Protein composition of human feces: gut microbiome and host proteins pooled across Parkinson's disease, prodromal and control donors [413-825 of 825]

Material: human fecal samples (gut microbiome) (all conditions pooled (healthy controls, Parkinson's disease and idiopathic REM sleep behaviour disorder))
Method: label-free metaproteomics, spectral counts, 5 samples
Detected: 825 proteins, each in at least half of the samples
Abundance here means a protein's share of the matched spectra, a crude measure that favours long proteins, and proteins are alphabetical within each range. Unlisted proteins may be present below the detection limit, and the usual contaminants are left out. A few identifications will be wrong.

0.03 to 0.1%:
A0A173WN84 – Isocitrate dehydrogenase from Agathobacter rectalis
acpP_1 – Acyl carrier protein from Agathobacter rectalis
adhE_4 – Aldehyde-alcohol dehydrogenase from Blautia wexlerae
ANXA2 – Annexin A2 from Homo sapiens
ANXA4 – Annexin A4 from Homo sapiens
APOD – Apolipoprotein D from Homo sapiens
argG – Argininosuccinate synthase from Blautia wexlerae
asnS – Asparagine--tRNA ligase from Phocaeicola vulgatus
aspS – Aspartate--tRNA ligase from Segatella copri
atpA – V-type ATP synthase alpha chain from Acetivibrio thermocellus
bglF – EIIBCA-Bgl from Agathobacter rectalis
BHV80_16365 – 3-phosphoglycerate dehydrogenase from Phocaeicola vulgatus
BvMPK_2987 – OmpA family outer membrane protein from Phocaeicola vulgatus
BvMPK_3002 – Pyruvate, phosphate dikinase from Phocaeicola vulgatus
BWLFYP14_02104 – DUF4867 family protein from Blautia wexlerae
BWLFYP14_02345 – Bacteriohemerythrin from Blautia wexlerae
BWLFYP14_02567 – DUF1490 family protein from Blautia wexlerae
BWLFYP14_02617 – Twitching motility protein PilT from Blautia wexlerae
ccmK2_1 – BMC domain-containing protein from Blautia wexlerae
clpP – ATP-dependent Clp endopeptidase proteolytic subunit ClpP from Blautia wexlerae
Cthe_0423 – Aldehyde-alcohol dehydrogenase from Acetivibrio thermocellus
dapL – LL-diaminopimelate aminotransferase from Agathobacter rectalis
DW001_10165 – Anaerobic ribonucleoside-triphosphate reductase from Agathobacter rectalis
DW028_06225 – Virion core protein from Agathobacter rectalis
DW038_02690 – Phosphoribosylaminoimidazolecarboxamide formyltransferase from Agathobacter rectalis
DW038_03155 – FprA family A-type flavoprotein from Agathobacter rectalis
DW150_08460 – Tetratricopeptide repeat protein from Phocaeicola vulgatus
DW172_14900 – Flagellin from Agathobacter rectalis
DW172_16555 – Transketolase from Agathobacter rectalis
DW192_05940 – Fumarate hydratase class I from Segatella copri
DW193_06695 – Hsp20/alpha crystallin family protein from Phocaeicola vulgatus
DW703_06835 – Hydratase from Agathobacter rectalis
DW703_08015 – O-acetylhomoserine aminocarboxypropyltransferase/cysteine synthase from Agathobacter rectalis
DW703_10125 – Glycosyl transferase from Agathobacter rectalis
DW848_11850 – Peptide ABC transporter substrate-binding protein from Agathobacter rectalis
DW967_12570 – M18 family aminopeptidase from Agathobacter rectalis
DW975_12035 – NADH peroxidase from Agathobacter rectalis
DWV78_13530 – Rubrerythrin from Agathobacter rectalis
DWW27_19660 – Glutamate dehydrogenase from Phocaeicola vulgatus
DXD95_00595 – Cytidylate kinase-like family protein from Agathobacter rectalis
dxs_3 – 1-deoxy-D-xylulose-5-phosphate synthase from Blautia wexlerae
eno – Enolase from Phocaeicola vulgatus
eno – Enolase from Streptococcus sanguinis
ENO1 – Enolase 1 from Saccharomyces cerevisiae
ERS852417_01797 – Dihydroxyacetone kinase from Agathobacter rectalis
ERS852478_01304 – IMP cyclohydrolase from Blautia wexlerae
ERS852523_02822 – Methylmalonyl-CoA carboxyltransferase 5S subunit from Blautia wexlerae
F7D73_09460 – TonB-dependent receptor from Segatella copri
fabG – 3-oxoacyl-[acyl-carrier-protein] reductase from Segatella copri
FHL1 – Four and a half LIM domains protein 1 from Homo sapiens
FYL31_07290 – Substrate-binding domain-containing protein from Agathobacter rectalis
FYL31_09520 – Carbohydrate ABC transporter substrate-binding protein from Agathobacter rectalis
G4312_03465 – Sugar ABC transporter substrate-binding protein from Agathobacter rectalis
G4319_01600 – Threonine synthase from Agathobacter rectalis
G4952_01500 – Acetyl-CoA decarbonylase/synthase complex subunit delta from Blautia wexlerae
G4952_02785 – FAD-dependent oxidoreductase from Blautia wexlerae
G4952_07235 – Co-chaperone GroES from Blautia wexlerae
G4952_07790 – F0F1 ATP synthase subunit alpha from Blautia wexlerae
G4952_08720 – Pyruvate, phosphate dikinase from Blautia wexlerae
galE – UDP-glucose 4-epimerase from Blautia wexlerae
gap – Glyceraldehyde-3-phosphate dehydrogenase from Streptococcus sanguinis
GAPC1 – Glyceraldehyde-3-phosphate dehydrogenase, cytosolic from Pisum sativum
glgA_1 – Glycogen synthase from Agathobacter rectalis
glgC_2 – Glucose-1-phosphate adenylyltransferase from Blautia wexlerae
glgC_4 – Glucose-1-phosphate adenylyltransferase from Blautia wexlerae
gltD_1 – Glutamate synthase from Agathobacter rectalis
gltD_3 – Glutamate synthase from Blautia wexlerae
glyA – Serine hydroxymethyltransferase from Phocaeicola vulgatus
gpmI – 2,3-bisphosphoglycerate-independent phosphoglycerate mutase from Phocaeicola vulgatus
gpmI – 2,3-bisphosphoglycerate-independent phosphoglycerate mutase from Blautia wexlerae
groES – Co-chaperonin GroES from Segatella copri
GT712_02050 – ATP-binding cassette domain-containing protein from Blautia wexlerae
GT712_02060 – ABC transporter substrate-binding protein from Blautia wexlerae
GT712_07655 – Ferredoxin from Blautia wexlerae
H2BC11 – Histone H2B type 1-J from Homo sapiens
HKQ54_03835 – GatB/YqeY domain-containing protein from Phocaeicola vulgatus
hsp10 – Co-chaperonin GroES from Phocaeicola vulgatus
ilvD – Dihydroxy-acid dehydratase from Agathobacter rectalis
ilvE – branched-chain-amino-acid transaminase from Blautia wexlerae
ITLN1 – Intelectin-1 from Homo sapiens
kbl – 2-amino-3-ketobutyrate coenzyme A ligase from Phocaeicola vulgatus
KIW84_035566 – 70-kilodalton heat shock protein from Pisum sativum
KIW84_040221 – NADPH-dependent aldehyde reductase 1 from Pisum sativum
KIW84_076753 – Elongation factor 1-alpha from Pisum sativum
KLK1 – Kallikrein-1 from Homo sapiens
LAMP2 – Lysosome-associated membrane glycoprotein 2 from Homo sapiens
LCN2 – Neutrophil gelatinase-associated lipocalin from Homo sapiens
LD38_04295 – Flagellin from Agathobacter rectalis
LD38_07495 – Sugar ABC transporter substrate-binding protein from Agathobacter rectalis
LD38_09475 – Transketolase from Agathobacter rectalis
LECA – Lectin from Pisum sativum
leuC – 3-isopropylmalate dehydratase large subunit from Agathobacter rectalis
leuD – 3-isopropylmalate dehydratase small subunit from Agathobacter rectalis
LIZ56_02975 – X-X-X-Leu-X-X-Gly heptad repeats from Agathobacter rectalis
LK487_01970 – Starch-binding protein from Agathobacter rectalis
LKD48_01760 – L-fucose/L-arabinose isomerase family protein from Anthropogastromicrobium aceti
LKD48_02145 – HPr family phosphocarrier protein from Anthropogastromicrobium aceti
LKD48_03980 – ABC transporter substrate-binding protein from Anthropogastromicrobium aceti
LKD48_04045 – Cold shock domain-containing protein from Anthropogastromicrobium aceti
LKD48_09645 – Substrate-binding domain-containing protein from Anthropogastromicrobium aceti
LKD48_10360 – Extracellular solute-binding protein from Anthropogastromicrobium aceti
LKD48_11780 – Probable phosphoketolase from Anthropogastromicrobium aceti
LKD48_12245 – SIS domain-containing protein from Anthropogastromicrobium aceti
LKD48_13715 – ABC transporter substrate-binding protein from Anthropogastromicrobium aceti
lysS – Lysine--tRNA ligase from Agathobacter rectalis
malQ_1 – 4-alpha-glucanotransferase from Agathobacter rectalis
malX – Maltose/maltodextrin-binding protein from Blautia wexlerae
MEP1B – Meprin A subunit beta from Homo sapiens
metK_2 – S-adenosylmethionine synthase from Blautia wexlerae
minD_2 – Septum site-determining protein MinD from Agathobacter rectalis
mreB – Cell shape-determining protein MreB from Segatella copri
MUC13 – Mucin-13 from Homo sapiens
mucD – Deoxyribonuclease HsdR from Phocaeicola vulgatus
MYH4 – Myosin-4 from Homo sapiens
nifU – Fe-S cluster assembly scaffold protein NifU from Blautia wexlerae
NNC55_11360 – Saccharopine dehydrogenase family protein from Segatella copri
nqo1_1 – NADH-quinone oxidoreductase subunit 1 from Blautia wexlerae
nusA – Transcription termination/antitermination protein NusA from Blautia wexlerae
pccB_1 – Propionyl-CoA carboxylase beta chain from Phocaeicola vulgatus
pduA_2 – Microcompartment protein from Streptococcus sanguinis
pfkA – ATP-dependent 6-phosphofructokinase from Acetivibrio thermocellus
pflB – Formate acetyltransferase from Blautia wexlerae
pgcA – Phospho-sugar mutase from Phocaeicola vulgatus
pgi – Glucose-6-phosphate isomerase from Segatella copri
PGK1 – Phosphoglycerate kinase 1 from Homo sapiens
pta – Phosphate acetyltransferase from Phocaeicola vulgatus
ptsI – Phosphoenolpyruvate-protein phosphotransferase from Escherichia coli
purA – Adenylosuccinate synthetase from Blautia wexlerae
purA_1 – Adenylosuccinate synthetase from Agathobacter rectalis
purB – Adenylosuccinate lyase from Agathobacter rectalis
purC – Phosphoribosylaminoimidazole-succinocarboxamide synthase from Blautia wexlerae
purD – Phosphoribosylamine--glycine ligase from Agathobacter rectalis
purH – Bifunctional purine biosynthesis protein PurH from Blautia wexlerae
purM – Phosphoribosylformylglycinamidine cyclo-ligase from Agathobacter rectalis
pyrE – Orotate phosphoribosyltransferase from Agathobacter rectalis
pyrE – Orotate phosphoribosyltransferase from Phocaeicola vulgatus
pyrK_1 – Dihydrdoorotate oxidase B, electron transfer subunit from Blautia wexlerae
raiA – Ribosome hibernation promoting factor from Agathobacter rectalis
recA – Protein RecA from Agathobacter rectalis
rplA – Large ribosomal subunit protein uL1 from Segatella copri
rplD – Large ribosomal subunit protein uL4 from Agathobacter rectalis
rplE – Large ribosomal subunit protein uL5 from Phocaeicola vulgatus
rplI – Large ribosomal subunit protein bL9 from Segatella copri
rplJ – Large ribosomal subunit protein uL10 from Anthropogastromicrobium aceti
rplK – Large ribosomal subunit protein uL11 from Anthropogastromicrobium aceti
rplL – Large ribosomal subunit protein bL12 from Segatella copri
rplM – Large ribosomal subunit protein uL13 from Agathobacter rectalis
rplM – Large ribosomal subunit protein uL13 from Segatella copri
rplM – Large ribosomal subunit protein uL13 from Blautia wexlerae
rplN – Large ribosomal subunit protein uL14 from Acetivibrio thermocellus
rplR – Large ribosomal subunit protein uL18 from Agathobacter rectalis
rplR – Large ribosomal subunit protein uL18 from Phocaeicola vulgatus
rplS – Large ribosomal subunit protein bL19 from Blautia wexlerae
rplS – Large ribosomal subunit protein bL19 from Segatella copri
rplT – Large ribosomal subunit protein bL20 from Segatella copri
rplV – Large ribosomal subunit protein uL22 from Segatella copri
rplW – Large ribosomal subunit protein uL23 from Agathobacter rectalis
rplX – 50S ribosomal protein L24 from Blautia wexlerae
rplY – Large ribosomal subunit protein bL25 from Blautia wexlerae
rpmC – Large ribosomal subunit protein uL29 from Anthropogastromicrobium aceti
rpmD – Large ribosomal subunit protein uL30 from Blautia wexlerae
rpmE – Large ribosomal subunit protein bL31 from Anthropogastromicrobium aceti
rpmE2 – Large ribosomal subunit protein bL31B from Segatella copri
rpoA – DNA-directed RNA polymerase subunit alpha from Anthropogastromicrobium aceti
rpoB – DNA-directed RNA polymerase subunit beta from Blautia wexlerae
rpsA_2 – Small ribosomal subunit protein bS1 from Phocaeicola vulgatus
rpsC – Small ribosomal subunit protein uS3 from Anthropogastromicrobium aceti
rpsC – Small ribosomal subunit protein uS3 from Segatella copri
rpsE – Small ribosomal subunit protein uS5 from Segatella copri
rpsR – Small ribosomal subunit protein bS18 from Segatella copri
rpsR – Small ribosomal subunit protein bS18 from Agathobacter rectalis
scpA – methylmalonyl-CoA mutase from Phocaeicola vulgatus
scpC – Butyryl-CoA:acetate CoA-transferase from Agathobacter rectalis
serC – Phosphoserine aminotransferase from Phocaeicola vulgatus
SERPINB14 – Ovalbumin from Gallus gallus
sigA – RNA polymerase sigma factor SigA from Blautia wexlerae
sucD – Aldehyde dehydrogenase family protein from Blautia wexlerae
T1815_09591 – DUF1490 domain-containing protein from Agathobacter rectalis
tpiA – Triosephosphate isomerase from Anthropogastromicrobium aceti
tpiA – Triosephosphate isomerase from Phocaeicola vulgatus
tpx – Thiol peroxidase from Phocaeicola vulgatus
tsf – Elongation factor Ts from Anthropogastromicrobium aceti
tuf – Elongation factor Tu from Streptococcus sanguinis
typA – Large ribosomal subunit assembly factor BipA from Blautia wexlerae
tyrS – Tyrosine--tRNA ligase from Agathobacter rectalis
UBA52 – Ubiquitin-ribosomal protein eL40 fusion protein from Homo sapiens
ychF – Ribosome-binding ATPase YchF from Blautia wexlerae

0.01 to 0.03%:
ackA – Acetate kinase from Anthropogastromicrobium aceti
ackA – Acetate kinase from Phocaeicola vulgatus
ACTB – Actin, cytoplasmic 1 from Homo sapiens
ACTN3 – Alpha-actinin-3 from Homo sapiens
adk – Adenylate kinase from Escherichia coli
alaS – Alanine--tRNA ligase from Blautia wexlerae
AMY2A – Pancreatic alpha-amylase from Homo sapiens
AMY2B – Alpha-amylase 2B from Homo sapiens
araA – L-arabinose isomerase from Agathobacter rectalis
argD_2 – Acetylornithine aminotransferase from Agathobacter rectalis
argG – Argininosuccinate synthase from Agathobacter rectalis
argJ – Arginine biosynthesis bifunctional protein ArgJ from Agathobacter rectalis
arlR_1 – Stage 0 sporulation protein A homolog from Agathobacter rectalis
aroD – 3-dehydroquinate dehydratase from Agathobacter rectalis
aroE – Shikimate dehydrogenase (NADP(+)) from Agathobacter rectalis
asnS – Asparagine--tRNA ligase from Agathobacter rectalis
asnS_1 – Asparagine--tRNA ligase from Blautia wexlerae
aspS – Aspartate--tRNA ligase from Escherichia coli
aspS – Aspartate--tRNA(Asp/Asn) ligase from Blautia wexlerae
ATPA – ATP synthase subunit alpha, mitochondrial from Pisum sativum
atpD – F0F1 ATP synthase subunit beta from Blautia wexlerae
atpD – ATP synthase subunit beta from Phocaeicola vulgatus
AZGP1 – Zinc-alpha-2-glycoprotein from Homo sapiens
BHV80_03720 – Heat-shock protein from Phocaeicola vulgatus
BvMPK_1171 – Biopolymer Transport Protein ExbD/lR from Phocaeicola vulgatus
BWLFYP14_01840 – DUF4366 domain-containing protein from Blautia wexlerae
BWLFYP14_03536 – Aminotransferase from Blautia wexlerae
CA4 – Carbonic anhydrase 4 from Homo sapiens
carA – Carbamoyl phosphate synthase small chain from Agathobacter rectalis
carB_2 – Carbamoyl phosphate synthase large chain from Blautia wexlerae
CEG97_05195 – Bacterial microcompartment protein homohexamer from Shigella flexneri
CFL1 – Cofilin-1 from Homo sapiens
CFT61_11125 – Alpha-glucan phosphorylase from Segatella copri
CFT61_12050 – Branched-chain-amino-acid aminotransferase from Segatella copri
CFT61_15590 – Enoyl-[acyl-carrier-protein] reductase from Segatella copri
clpX – ATP-dependent Clp protease ATP-binding subunit ClpX from Acetivibrio thermocellus
codY – Global transcriptional regulator CodY from Anthropogastromicrobium aceti
CPA2 – Carboxypeptidase A2 from Homo sapiens
CPQ – Carboxypeptidase Q from Homo sapiens
Cthe_0374 – Glutamate dehydrogenase from Acetivibrio thermocellus
Cthe_1767 – GGGtGRT protein from Acetivibrio thermocellus
Cthe_1768 – NifU-like domain-containing protein from Acetivibrio thermocellus
Cthe_3120 – Pyruvate:ferredoxin oxidoreductase from Acetivibrio thermocellus
cysK1 – Cysteine synthase from Blautia wexlerae
dfa1 – Diflavin flavoprotein A 1 from Blautia wexlerae
dnaK – Chaperone protein DnaK from Acetivibrio thermocellus
dpaL – Diaminopropionate ammonia-lyase from Blautia wexlerae
DW026_05945 – TolC family protein from Segatella copri
DW028_01585 – D-3-phosphoglycerate dehydrogenase from Agathobacter rectalis
DW028_04295 – Carbamate kinase from Agathobacter rectalis
DW105_00100 – Aminotransferase from Phocaeicola vulgatus
DW150_15415 – Uncharacterized protein from Phocaeicola vulgatus
DW150_21110 – MotA/TolQ/ExbB proton channel family protein from Phocaeicola vulgatus
DW172_01320 – Cobalamin biosynthesis protein CobW from Agathobacter rectalis
DW172_06760 – thiazole synthase from Agathobacter rectalis
DW172_14345 – Beta sliding clamp from Agathobacter rectalis
DW172_16560 – Transketolase family protein from Agathobacter rectalis
DW753_04330 – Alpha-1,4 glucan phosphorylase from Agathobacter rectalis
DW775_05620 – MBL fold/beta-CASP domain-containing RNA metallo-hydrolase from Agathobacter rectalis
DW948_08565 – PTS glucose transporter subunit IIBC from Agathobacter rectalis
DW948_13260 – ATP-dependent Clp protease ATP-binding subunit ClpX from Agathobacter rectalis
DWV60_09990 – Gluconate 5-dehydrogenase from Segatella copri
DWV70_10450 – Sugar kinase from Phocaeicola vulgatus
DXD13_01090 – alanine transaminase from Agathobacter rectalis
efp – Elongation factor P from Blautia wexlerae
efp – Elongation factor P from Phocaeicola vulgatus
eno – Enolase from Segatella copri
EPX – Eosinophil peroxidase from Homo sapiens
ERS852417_02935 – D-galactosyl-beta-1->3-N-acetyl-D-hexosamine phosphorylase Cphy0577 from Agathobacter rectalis
ERS852478_02794 – Glycerol-3-phosphate transporter periplasmic binding protein from Blautia wexlerae
ERS852478_03052 – Polya polymerase from Blautia wexlerae
ERS852497_02289 – Probable Hsp20 family chaperone from Agathobacter rectalis
ERS852523_01146 – Maltose-binding periplasmic proteins/domains from Blautia wexlerae
F7D57_06765 – Aldose 1-epimerase from Segatella copri
fba – Class II fructose-1,6-bisphosphate aldolase from Anthropogastromicrobium aceti
fchA – Methenyltetrahydrofolate cyclohydrolase from Blautia wexlerae
ffh – Signal recognition particle protein from Phocaeicola vulgatus
fhs – Formate--tetrahydrofolate ligase from Agathobacter rectalis
fhs-2 – Formate--tetrahydrofolate ligase from Streptococcus sanguinis
fliY_1 – Sulfate starvation-induced protein 7 from Blautia wexlerae
fsa – Probable transaldolase from Anthropogastromicrobium aceti
ftsZ – Cell division protein FtsZ from Anthropogastromicrobium aceti
fumB – Fumarate hydratase class I from Phocaeicola vulgatus
fusA – Elongation factor G from Acetivibrio thermocellus
FYL37_06295 – PucR family transcriptional regulator from Agathobacter rectalis
G4312_07070 – NADP-dependent malic enzyme from Agathobacter rectalis
G4312_11090 – Glycoside hydrolase family 43 protein from Agathobacter rectalis
G4319_07665 – Sugar ABC transporter substrate-binding protein from Agathobacter rectalis
G4952_00250 – Class II aldolase/adducin family protein from Blautia wexlerae
G4952_00490 – ABC transporter substrate-binding protein from Blautia wexlerae
G4952_00830 – 5,10-methylenetetrahydrofolate reductase from Blautia wexlerae
G4952_03085 – Tyrosine--tRNA ligase from Blautia wexlerae
G4952_05065 – Carbohydrate ABC transporter substrate-binding protein from Blautia wexlerae
G4952_14485 – MBL fold metallo-hydrolase from Blautia wexlerae
galE – UDP-glucose 4-epimerase from Anthropogastromicrobium aceti
gapA – Glyceraldehyde-3-phosphate dehydrogenase A from Escherichia coli
GKE07_09705 – Flagellar biosynthesis protein FlaG from Agathobacter rectalis
GKE44_08885 – Extracellular solute-binding protein from Agathobacter rectalis
glcK – Glucokinase from Blautia wexlerae
glgA – Glycogen synthase from Acetivibrio thermocellus
glgA_1 – Glycogen synthase from Blautia wexlerae
glkA – Glucokinase from Phocaeicola vulgatus
glnS – Glutamine--tRNA ligase from Agathobacter rectalis
glpK – Glycerol kinase from Blautia wexlerae
glyQS – Glycine--tRNA ligase from Agathobacter rectalis
greA_2 – Transcription elongation factor GreA from Agathobacter rectalis
groES – Co-chaperonin GroES from Anthropogastromicrobium aceti
GT712_07680 – Fumarate hydratase from Blautia wexlerae
GT712_09320 – Oleate hydratase from Blautia wexlerae
GT712_09405 – Aminotransferase class I/II-fold pyridoxal phosphate-dependent enzyme from Blautia wexlerae
GT728_03870 – Carbamate kinase from Blautia wexlerae
GT728_10200 – Hydratase from Blautia wexlerae
GT728_14455 – DUF1846 family protein from Blautia wexlerae
guaA – GMP synthase [glutamine-hydrolyzing] from Segatella copri
guaB – Inosine-5'-monophosphate dehydrogenase from Phocaeicola vulgatus
hisS – Histidine--tRNA ligase from Segatella copri
ilvC – Ketol-acid reductoisomerase (NADP(+)) from Anthropogastromicrobium aceti
ilvE – Branched-chain-amino-acid aminotransferase from Phocaeicola vulgatus
khpB – RNA-binding protein KhpB from Agathobacter rectalis
KIW84_022731 – Chaperonin 60 subunit beta 4, chloroplastic from Pisum sativum
KIW84_030484 – NADPH-dependent aldehyde reductase 1 from Pisum sativum
KIW84_065960 – ATP synthase subunit beta from Pisum sativum
L0N01_03775 – Protein FixA from Phocaeicola vulgatus
lacE_1 – Lactose-binding protein from Agathobacter rectalis
LD38_08020 – N-acetylglucosamine-6-phosphate deacetylase from Agathobacter rectalis
leuB – 3-isopropylmalate dehydrogenase from Agathobacter rectalis
LGALS4 – Galectin-4 from Homo sapiens
LKD48_00245 – GGGtGRT protein from Anthropogastromicrobium aceti
LKD48_00250 – NifU homolog involved in Fe-S cluster formation from Anthropogastromicrobium aceti
LKD48_01070 – Saccharopine dehydrogenase family protein from Anthropogastromicrobium aceti
LKD48_01585 – Oxaloacetate decarboxylase subunit alpha from Anthropogastromicrobium aceti
LKD48_01605 – Carboxyl transferase from Anthropogastromicrobium aceti
LKD48_02210 – RpiB/LacA/LacB family sugar-phosphate isomerase from Anthropogastromicrobium aceti
LKD48_03995 – Glycoside hydrolase family 130 protein from Anthropogastromicrobium aceti
LKD48_04150 – Gluconate 5-dehydrogenase from Anthropogastromicrobium aceti
LKD48_04730 – Iron-containing alcohol dehydrogenase from Anthropogastromicrobium aceti
LKD48_04965 – Twitching motility protein PilT from Anthropogastromicrobium aceti
LKD48_07655 – Alpha-1,4 glucan phosphorylase from Anthropogastromicrobium aceti
LKD48_11925 – Isocitrate dehydrogenase from Anthropogastromicrobium aceti
LKD48_12255 – Peptide ABC transporter substrate-binding protein from Anthropogastromicrobium aceti
LKD48_13045 – Sirohydrochlorin cobaltochelatase from Anthropogastromicrobium aceti
LKD48_14225 – MBL fold metallo-hydrolase from Anthropogastromicrobium aceti
lysS – Lysine--tRNA ligase from Blautia wexlerae
mce – Methylmalonyl-CoA epimerase from Phocaeicola vulgatus
mdeA_1 – Methionine gamma-lyase from Blautia wexlerae
metG – Methionine--tRNA ligase from Segatella copri
metK – S-adenosylmethionine synthase from Segatella copri
metQ – Methionine-binding lipoprotein metQ from Blautia wexlerae
mreB – Cell shape-determining protein MreB from Agathobacter rectalis
nagB – Glucosamine-6-phosphate deaminase from Blautia wexlerae
NPM1 – Nucleophosmin from Homo sapiens
nusG_1 – Transcription termination/antitermination protein NusG from Blautia wexlerae
ONT23_11740 – Glutamine synthetase III from Segatella copri
P0DOX5 – Immunoglobulin gamma-1 heavy chain from Homo sapiens
pckA – Phosphoenolpyruvate carboxykinase (ATP) from Segatella copri
pfkA_2 – ATP-dependent 6-phosphofructokinase from Blautia wexlerae
pfp_1 – Pyrophosphate--fructose 6-phosphate 1-phosphotransferase from Blautia wexlerae
pgcA_1 – 4-O-beta-D-mannosyl-D-glucose phosphorylase from Blautia wexlerae
pheS – Phenylalanine--tRNA ligase alpha subunit from Agathobacter rectalis
pheT – Phenylalanine--tRNA ligase beta subunit from Agathobacter rectalis
pheT – Phenylalanine--tRNA ligase beta subunit from Blautia wexlerae
PRG3 – Proteoglycan 3 from Homo sapiens
pta – Phosphate acetyltransferase from Anthropogastromicrobium aceti
purA – Adenylosuccinate synthetase from Phocaeicola vulgatus
purB – Adenylosuccinate lyase from Blautia wexlerae
purH – Bifunctional purine biosynthesis protein PurH from Phocaeicola vulgatus
pyk – Pyruvate kinase from Agathobacter rectalis
pyrB – Aspartate carbamoyltransferase from Blautia wexlerae
pyrE – Orotate phosphoribosyltransferase from Blautia wexlerae
pyrE – Orotate phosphoribosyltransferase from Segatella copri
pyrF – Orotidine 5'-phosphate decarboxylase from Blautia wexlerae
pyrF – Orotidine 5'-phosphate decarboxylase from Agathobacter rectalis
pyrG – CTP synthase from Agathobacter rectalis
pyrH – Uridylate kinase from Agathobacter rectalis
qmcA – FtsH protease regulator HflK from Agathobacter rectalis
rbr – Rubrerythrin from Phocaeicola vulgatus
rbsA_3 – ATP-binding cassette domain-containing protein from Blautia wexlerae
recA – Protein RecA from Phocaeicola vulgatus
recA – Protein RecA from Escherichia coli
REG1A – Lithostathine-1-alpha from Homo sapiens
ribH – 6,7-dimethyl-8-ribityllumazine synthase from Agathobacter rectalis
rnjA – Ribonuclease J from Blautia wexlerae
rplB – Large ribosomal subunit protein uL2 from Anthropogastromicrobium aceti
rplC – Large ribosomal subunit protein uL3 from Blautia wexlerae
rplC – Large ribosomal subunit protein uL3 from Anthropogastromicrobium aceti
rplD – Large ribosomal subunit protein uL4 from Anthropogastromicrobium aceti
rplD – Large ribosomal subunit protein uL4 from Phocaeicola vulgatus
rplF – Large ribosomal subunit protein uL6 from Phocaeicola vulgatus
rplI – Large ribosomal subunit protein bL9 from Agathobacter rectalis
rplQ – Large ribosomal subunit protein bL17 from Anthropogastromicrobium aceti
rplQ – Large ribosomal subunit protein bL17 from Segatella copri
rplR – Large ribosomal subunit protein uL18 from Blautia wexlerae
rplS – Large ribosomal subunit protein bL19 from Phocaeicola vulgatus
rplY – Large ribosomal subunit protein bL25 from Phocaeicola vulgatus
rplY – Large ribosomal subunit protein bL25 from Anthropogastromicrobium aceti
rpoA – DNA-directed RNA polymerase subunit alpha from Phocaeicola vulgatus
rpoC – DNA-directed RNA polymerase subunit beta' from Acetivibrio thermocellus
rpsA – 30S ribosomal protein S1 from Anthropogastromicrobium aceti
rpsB – Small ribosomal subunit protein uS2 from Streptococcus sanguinis
rpsC – Small ribosomal subunit protein uS3 from Escherichia coli
rpsC – Small ribosomal subunit protein uS3 from Phocaeicola vulgatus
rpsD – Small ribosomal subunit protein uS4 from Phocaeicola vulgatus
rpsH – Small ribosomal subunit protein uS8 from Anthropogastromicrobium aceti
rpsK – Small ribosomal subunit protein uS11 from Phocaeicola vulgatus
rpsO – Small ribosomal subunit protein uS15 from Phocaeicola vulgatus
rpsS – Small ribosomal subunit protein uS19 from Segatella copri
RVH43_16030 – TonB-dependent receptor from Phocaeicola vulgatus
RVY68_01535 – TonB-dependent receptor from Phocaeicola vulgatus
S100A8 – Protein S100-A8 from Homo sapiens
SIAE – Sialate O-acetylesterase from Homo sapiens
SLC25A4 – ADP/ATP translocase 1 from Homo sapiens
SRI – Sorcin from Homo sapiens
T1815_04131 – Phosphoenolpyruvate-protein phosphotransferase from Agathobacter rectalis
TMPRSS15 – Enteropeptidase from Homo sapiens
TNNC2 – Troponin C, skeletal muscle from Homo sapiens
TPI1 – Triosephosphate isomerase from Homo sapiens
TPM2 – Tropomyosin beta chain from Homo sapiens
trxA – Thioredoxin from Agathobacter rectalis
tsf – Elongation factor Ts from Phocaeicola vulgatus
ttdA – L(+)-tartrate dehydratase subunit alpha from Blautia wexlerae
ttdB – L(+)-tartrate dehydratase subunit beta from Blautia wexlerae
uncA – ATP synthase subunit alpha from Streptococcus sanguinis
VDAC2 – Non-selective voltage-gated ion channel VDAC2 from Homo sapiens
xpt – Xanthine phosphoribosyltransferase from Agathobacter rectalis
xyl3A – Xylan 1,4-beta-xylosidase from Blautia wexlerae
xylB_2 – Xylulose kinase from Blautia wexlerae